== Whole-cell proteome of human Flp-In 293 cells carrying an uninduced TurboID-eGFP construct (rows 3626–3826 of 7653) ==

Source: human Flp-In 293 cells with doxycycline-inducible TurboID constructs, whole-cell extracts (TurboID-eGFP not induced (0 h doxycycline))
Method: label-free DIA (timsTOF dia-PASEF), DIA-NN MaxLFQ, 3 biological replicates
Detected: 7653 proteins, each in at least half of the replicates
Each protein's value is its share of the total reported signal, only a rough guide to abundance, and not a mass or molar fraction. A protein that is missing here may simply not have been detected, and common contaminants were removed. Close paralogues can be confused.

RAP2C (Ras-related protein Rap-2c) [Q9Y3L5]: 40 ppm; C1orf52 (UPF0690 protein C1orf52) [Q8N6N3]: 40 ppm; NFRKB (Nuclear factor related to kappa-B-binding protein) [Q6P4R8]: 40 ppm; BOLA1 (BolA-like protein 1) [Q9Y3E2]: 40 ppm; USP47 (Ubiquitin carboxyl-terminal hydrolase 47) [Q96K76]: 40 ppm; LGMN (Legumain) [Q99538]: 40 ppm; USP36 (Ubiquitin carboxyl-terminal hydrolase 36) [Q9P275]: 40 ppm; JAK1 (Tyrosine-protein kinase JAK1) [P23458]: 40 ppm; HM13 (Signal peptide peptidase) [Q8TCT9]: 40 ppm; AMDHD2 (N-acetylglucosamine-6-phosphate deacetylase) [Q9Y303]: 40 ppm; NCLN (BOS complex subunit NCLN) [Q969V3]: 40 ppm; TBC1D24 (TBC1 domain family member 24) [Q9ULP9]: 40 ppm; UFSP2 (Ufm1-specific protease 2) [Q9NUQ7]: 40 ppm; RIC8A (Chaperone Ric-8A) [Q9NPQ8]: 40 ppm; GINM1 (Glycoprotein integral membrane protein 1) [Q9NU53]: 40 ppm; KIF13B (Kinesin-like protein KIF13B) [Q9NQT8]: 40 ppm; NUDT2 (Bis(5'-nucleosyl)-tetraphosphatase [asymmetrical]) [P50583]: 40 ppm; DBT (Lipoamide acyltransferase component of branched-chain alpha-keto acid dehydrogenase complex, mitochondrial) [P11182]: 40 ppm; CD63 (CD63 antigen) [P08962]: 40 ppm; MAEA (E3 ubiquitin-protein transferase MAEA) [Q7L5Y9]: 40 ppm; VPS16 (Vacuolar protein sorting-associated protein 16 homolog) [Q9H269]: 40 ppm; UQCR10 (Cytochrome b-c1 complex subunit 9) [Q9UDW1]: 40 ppm; RABGAP1L (Rab GTPase-activating protein 1-like) [Q5R372]: 40 ppm; MTPAP (Poly(A) RNA polymerase, mitochondrial) [Q9NVV4]: 40 ppm; KLHL15 (Kelch-like protein 15) [Q96M94]: 40 ppm; EHD3 (EH domain-containing protein 3) [Q9NZN3]: 40 ppm.
ARHGAP35 (Rho GTPase-activating protein 35) [Q9NRY4]: 40 ppm; HAUS8 (HAUS augmin-like complex subunit 8) [Q9BT25]: 40 ppm; EBP (3-beta-hydroxysteroid-Delta(8),Delta(7)-isomerase) [Q15125]: 40 ppm; STK3 (Serine/threonine-protein kinase 3) [Q13188]: 40 ppm; KIF5C (Kinesin heavy chain isoform 5C) [O60282]: 40 ppm; ADGRE5 (Adhesion G protein-coupled receptor E5) [P48960]: 40 ppm; CCNT1 (Cyclin-T1) [O60563]: 40 ppm; SEC11A (Signal peptidase complex catalytic subunit SEC11A) [P67812]: 40 ppm; TM9SF4 (Transmembrane 9 superfamily member 4) [Q92544]: 40 ppm; HDGFL3 (Hepatoma-derived growth factor-related protein 3) [Q9Y3E1]: 40 ppm; FAR1 (Fatty acyl-CoA reductase 1) [Q8WVX9]: 40 ppm; TMA16 (Translation machinery-associated protein 16) [Q96EY4]: 40 ppm; DCTD (Deoxycytidylate deaminase) [P32321]: 40 ppm; TOR1AIP2 (Torsin-1A-interacting protein 2) [Q8NFQ8]: 39 ppm; SCIN (Scinderin) [Q9Y6U3]: 39 ppm; ERICH1 (Glutamate-rich protein 1) [Q86X53]: 39 ppm; ROCK2 (Rho-associated protein kinase 2) [O75116]: 39 ppm; RABL3 (Rab-like protein 3) [Q5HYI8]: 39 ppm; PCYT2 (Ethanolamine-phosphate cytidylyltransferase) [Q99447]: 39 ppm; MRPL9 (Large ribosomal subunit protein bL9m) [Q9BYD2]: 39 ppm; CPT2 (Carnitine O-palmitoyltransferase 2, mitochondrial) [P23786]: 39 ppm; EPHA2 (Ephrin type-A receptor 2) [P29317]: 39 ppm; MIA3 (Transport and Golgi organization protein 1 homolog) [Q5JRA6]: 39 ppm; TTC13 (Tetratricopeptide repeat protein 13) [Q8NBP0]: 39 ppm; RBM45 (RNA-binding protein 45) [Q8IUH3]: 39 ppm; MIPEP (Mitochondrial intermediate peptidase) [Q99797]: 39 ppm.
PARD6B (Partitioning defective 6 homolog beta) [Q9BYG5]: 39 ppm; DICER1 (Endoribonuclease Dicer) [Q9UPY3]: 39 ppm; KMT2B (Histone-lysine N-methyltransferase 2B) [Q9UMN6]: 39 ppm; PLOD2 (Procollagen-lysine,2-oxoglutarate 5-dioxygenase 2) [O00469]: 39 ppm; EIF1AD (Probable RNA-binding protein EIF1AD) [Q8N9N8]: 39 ppm; FASTKD2 (FAST kinase domain-containing protein 2, mitochondrial) [Q9NYY8]: 39 ppm; HS1BP3 (HCLS1-binding protein 3) [Q53T59]: 39 ppm; HPCAL1 (Hippocalcin-like protein 1) [P37235]: 39 ppm; PLEKHF1 (Pleckstrin homology domain-containing family F member 1) [Q96S99]: 39 ppm; MRPS5 (Small ribosomal subunit protein uS5m) [P82675]: 39 ppm; UBE3D (E3 ubiquitin-protein ligase E3D) [Q7Z6J8]: 39 ppm; PLCG2 (1-phosphatidylinositol 4,5-bisphosphate phosphodiesterase gamma-2) [P16885]: 39 ppm; IKBKB (Inhibitor of nuclear factor kappa-B kinase subunit beta) [O14920]: 39 ppm; PPFIBP1 (Liprin-beta-1) [Q86W92]: 39 ppm; GFUS (GDP-L-fucose synthase) [Q13630]: 39 ppm; UBR2 (E3 ubiquitin-protein ligase UBR2) [Q8IWV8]: 39 ppm; NUF2 (Kinetochore protein Nuf2) [Q9BZD4]: 39 ppm; SRGAP2 (SLIT-ROBO Rho GTPase-activating protein 2) [O75044]: 39 ppm; RBM6 (RNA-binding protein 6) [P78332]: 39 ppm; BPTF (Nucleosome-remodeling factor subunit BPTF) [Q12830]: 39 ppm; MLST8 (Target of rapamycin complex subunit LST8) [Q9BVC4]: 39 ppm; CERK (Ceramide kinase) [Q8TCT0]: 39 ppm; WDR91 (WD repeat-containing protein 91) [A4D1P6]: 39 ppm; BLOC1S2 (Biogenesis of lysosome-related organelles complex 1 subunit 2) [Q6QNY1]: 39 ppm; FBXO17 (F-box only protein 17) [Q96EF6]: 39 ppm; RING1 (E3 ubiquitin-protein ligase RING1) [Q06587]: 39 ppm.
ACSL3 (Fatty acid CoA ligase Acsl3) [O95573]: 39 ppm; RPS6KB1 (Ribosomal protein S6 kinase beta-1) [P23443]: 39 ppm; WDCP (WD repeat and coiled-coil-containing protein) [Q9H6R7]: 39 ppm; KIF1B (Kinesin-like protein KIF1B) [O60333]: 39 ppm; CPNE8 (Copine-8) [Q86YQ8]: 39 ppm; SETD7 (Histone-lysine N-methyltransferase SETD7) [Q8WTS6]: 39 ppm; CLASP1 (CLIP-associating protein 1) [Q7Z460]: 39 ppm; TPMT (Thiopurine S-methyltransferase) [P51580]: 39 ppm; INTS14 (Integrator complex subunit 14) [Q96SY0]: 39 ppm; IFT172 (Intraflagellar transport protein 172 homolog) [Q9UG01]: 39 ppm; DNAJC17 (DnaJ homolog subfamily C member 17) [Q9NVM6]: 39 ppm; HDDC3 (Guanosine-3',5'-bis(diphosphate) 3'-pyrophosphohydrolase MESH1) [Q8N4P3]: 38 ppm; BCL10 (B-cell lymphoma/leukemia 10) [O95999]: 38 ppm; CDH2 (Cadherin-2) [P19022]: 38 ppm; TBC1D9B (TBC1 domain family member 9B) [Q66K14]: 38 ppm; HTRA2 (Serine protease HTRA2, mitochondrial) [O43464]: 38 ppm; NBR1 (Next to BRCA1 gene 1 protein) [Q14596]: 38 ppm; FAM169A (Soluble lamin-associated protein of 75 kDa) [Q9Y6X4]: 38 ppm; SYNGR2 (Synaptogyrin-2) [O43760]: 38 ppm; EPDR1 (Mammalian ependymin-related protein 1) [Q9UM22]: 38 ppm; CHAC2 (Glutathione-specific gamma-glutamylcyclotransferase 2) [Q8WUX2]: 38 ppm; ATG3 (Ubiquitin-like-conjugating enzyme ATG3) [Q9NT62]: 38 ppm; UXT (Protein UXT) [Q9UBK9]: 38 ppm; MTMR6 (Phosphatidylinositol-3,5-bisphosphate 3-phosphatase MTMR6) [Q9Y217]: 38 ppm; PTGES2 (Prostaglandin E synthase 2) [Q9H7Z7]: 38 ppm; POLD3 (DNA polymerase delta subunit 3) [Q15054]: 38 ppm.
OSBPL6 (Oxysterol-binding protein-related protein 6) [Q9BZF3]: 38 ppm; CRELD2 (Protein disulfide isomerase CRELD2) [Q6UXH1]: 38 ppm; SDF2 (Stromal cell-derived factor 2) [Q99470]: 38 ppm; ERC1 (ELKS/Rab6-interacting/CAST family member 1) [Q8IUD2]: 38 ppm; TAF8 (Transcription initiation factor TFIID subunit 8) [Q7Z7C8]: 38 ppm; INTS11 (Integrator complex subunit 11) [Q5TA45]: 38 ppm; CD59 (CD59 glycoprotein) [P13987]: 38 ppm; GMPPA (Mannose-1-phosphate guanylyltransferase regulatory subunit alpha) [Q96IJ6]: 38 ppm; GDPGP1 (GDP-D-glucose phosphorylase 1) [Q6ZNW5]: 38 ppm; ZMIZ2 (Zinc finger MIZ domain-containing protein 2) [Q8NF64]: 38 ppm; ABCC4 (ATP-binding cassette sub-family C member 4) [O15439]: 38 ppm; RSBN1 (Lysine-specific demethylase 9) [Q5VWQ0]: 38 ppm; PDK1 ([Pyruvate dehydrogenase (acetyl-transferring)] kinase isozyme 1, mitochondrial) [Q15118]: 38 ppm; AP1S1 (AP-1 complex subunit sigma-1A) [P61966]: 38 ppm; MFF (Mitochondrial fission factor) [Q9GZY8]: 38 ppm; DCK (Deoxycytidine kinase) [P27707]: 38 ppm; CRIPT (Cysteine-rich PDZ-binding protein) [Q9P021]: 38 ppm; LCMT2 (tRNA wybutosine-synthesizing protein 4) [O60294]: 38 ppm; BPGM (Bisphosphoglycerate mutase) [P07738]: 38 ppm; ERI3 (ERI1 exoribonuclease 3) [O43414]: 38 ppm; RTN3 (Reticulon-3) [O95197]: 38 ppm; ZNF462 (Zinc finger protein 462) [Q96JM2]: 38 ppm; TRAPPC2L (Trafficking protein particle complex subunit 2-like protein) [Q9UL33]: 38 ppm; ZFAND6 (AN1-type zinc finger protein 6) [Q6FIF0]: 38 ppm; NDOR1 (NADPH-dependent diflavin oxidoreductase 1) [Q9UHB4]: 38 ppm; NUB1 (NEDD8 ultimate buster 1) [Q9Y5A7]: 38 ppm.
SLC35B2 (Adenosine 3'-phospho 5'-phosphosulfate transporter 1) [Q8TB61]: 38 ppm; NFYA (Nuclear transcription factor Y subunit alpha) [P23511]: 38 ppm; NR2C2AP (Nuclear receptor 2C2-associated protein) [Q86WQ0]: 38 ppm; SLC7A1 (High affinity cationic amino acid transporter 1) [P30825]: 38 ppm; PNMA2 (Paraneoplastic antigen Ma2) [Q9UL42]: 38 ppm; ALG1 (Chitobiosyldiphosphodolichol beta-mannosyltransferase) [Q9BT22]: 38 ppm; ZWINT (Outer kinetochore KNL1 complex subunit ZWINT) [O95229]: 38 ppm; FAM118B (Protein FAM118B) [Q9BPY3]: 38 ppm; SLC35E1 (Solute carrier family 35 member E1) [Q96K37]: 38 ppm; CDC42EP1 (Cdc42 effector protein 1) [Q00587]: 38 ppm; STK33 (Serine/threonine-protein kinase 33) [Q9BYT3]: 37 ppm; GTF2E2 (Transcription initiation factor IIE subunit beta) [P29084]: 37 ppm; CSNK1E (Casein kinase I isoform epsilon) [P49674]: 37 ppm; ARID3B (AT-rich interactive domain-containing protein 3B) [Q8IVW6]: 37 ppm; ITPR2 (Inositol 1,4,5-trisphosphate-gated calcium channel ITPR2) [Q14571]: 37 ppm; CDCA3 (Cell division cycle-associated protein 3) [Q99618]: 37 ppm; NAT1 (Arylamine N-acetyltransferase 1) [P18440]: 37 ppm; BNIP1 (Vesicle transport protein SEC20) [Q12981]: 37 ppm; WASHC5 (WASH complex subunit 5) [Q12768]: 37 ppm; POLB (DNA polymerase beta) [P06746]: 37 ppm; ERCC3 (General transcription and DNA repair factor IIH helicase/translocase subunit XPB) [P19447]: 37 ppm; ATXN3 (Ataxin-3) [P54252]: 37 ppm; PIGT (GPI-anchor transamidase component PIGT) [Q969N2]: 37 ppm; ZNHIT6 (Box C/D snoRNA protein 1) [Q9NWK9]: 37 ppm; LIMD1 (LIM domain-containing protein 1) [Q9UGP4]: 37 ppm; ABR (Active breakpoint cluster region-related protein) [Q12979]: 37 ppm.
KIF21A (Kinesin-like protein KIF21A) [Q7Z4S6]: 37 ppm; TXNDC16 (Thioredoxin domain-containing protein 16) [Q9P2K2]: 37 ppm; ZDHHC20 (Palmitoyltransferase ZDHHC20) [Q5W0Z9]: 37 ppm; CHM (Rab proteins geranylgeranyltransferase component A 1) [P24386]: 37 ppm; CDKAL1 (Threonylcarbamoyladenosine tRNA methylthiotransferase) [Q5VV42]: 37 ppm; METTL5 (rRNA N(6)-adenosine-methyltransferase METTL5) [Q9NRN9]: 37 ppm; TTC28 (Tetratricopeptide repeat protein 28) [Q96AY4]: 37 ppm; ATRIP (ATR-interacting protein) [Q8WXE1]: 37 ppm; GTSE1 (G2 and S phase-expressed protein 1) [Q9NYZ3]: 37 ppm; SYPL1 (Synaptophysin-like protein 1) [Q16563]: 37 ppm; ARFIP2 (Arfaptin-2) [P53365]: 37 ppm; VPS72 (Vacuolar protein sorting-associated protein 72 homolog) [Q15906]: 37 ppm; MAP4K5 (Mitogen-activated protein kinase kinase kinase kinase 5) [Q9Y4K4]: 37 ppm; BRSK2 (Serine/threonine-protein kinase BRSK2) [Q8IWQ3]: 37 ppm; MBLAC1 (Metallo-beta-lactamase domain-containing protein 1) [A4D2B0]: 37 ppm; PSME3IP1 (PSME3-interacting protein) [Q9GZU8]: 37 ppm; RHOB (Rho-related GTP-binding protein RhoB) [P62745]: 37 ppm; ELP5 (Elongator complex protein 5) [Q8TE02]: 37 ppm; PPP2CB (Serine/threonine-protein phosphatase 2A catalytic subunit beta isoform) [P62714]: 37 ppm; FUCA1 (Tissue alpha-L-fucosidase) [P04066]: 37 ppm; MFGE8 (Lactadherin) [Q08431]: 37 ppm; MIS12 (Protein MIS12 homolog) [Q9H081]: 37 ppm; MAP3K7 (Mitogen-activated protein kinase kinase kinase 7) [O43318]: 37 ppm; PKP2 (Plakophilin-2) [Q99959]: 37 ppm; SH3RF1 (E3 ubiquitin-protein ligase SH3RF1) [Q7Z6J0]: 37 ppm; FAH (Fumarylacetoacetase) [P16930]: 37 ppm.
GPN3 (GPN-loop GTPase 3) [Q9UHW5]: 37 ppm; ACSL1 (Long-chain-fatty-acid--CoA ligase 1) [P33121]: 37 ppm; CDC42EP4 (Cdc42 effector protein 4) [Q9H3Q1]: 37 ppm; OSBPL8 (Oxysterol-binding protein-related protein 8) [Q9BZF1]: 37 ppm; GTF2E1 (General transcription factor IIE subunit 1) [P29083]: 37 ppm; MRPL57 (Large ribosomal subunit protein mL63) [Q9BQC6]: 37 ppm; TYSND1 (Peroxisomal leader peptide-processing protease) [Q2T9J0]: 37 ppm; RBM7 (RNA-binding protein 7) [Q9Y580]: 37 ppm; UBE2Q1 (Ubiquitin-conjugating enzyme E2 Q1) [Q7Z7E8]: 37 ppm; CADM1 (Cell adhesion molecule 1) [Q9BY67]: 37 ppm; NFKB1 (Nuclear factor NF-kappa-B p105 subunit) [P19838]: 37 ppm; SUDS3 (Sin3 histone deacetylase corepressor complex component SDS3) [Q9H7L9]: 36 ppm; MRPL1 (Large ribosomal subunit protein uL1m) [Q9BYD6]: 36 ppm; FLAD1 (FAD synthase) [Q8NFF5]: 36 ppm; RAB23 (Ras-related protein Rab-23) [Q9ULC3]: 36 ppm; TERF2 (Telomeric repeat-binding factor 2) [Q15554]: 36 ppm; ANKMY2 (Ankyrin repeat and MYND domain-containing protein 2) [Q8IV38]: 36 ppm; INTS7 (Integrator complex subunit 7) [Q9NVH2]: 36 ppm; FAM83D (Protein FAM83D) [Q9H4H8]: 36 ppm.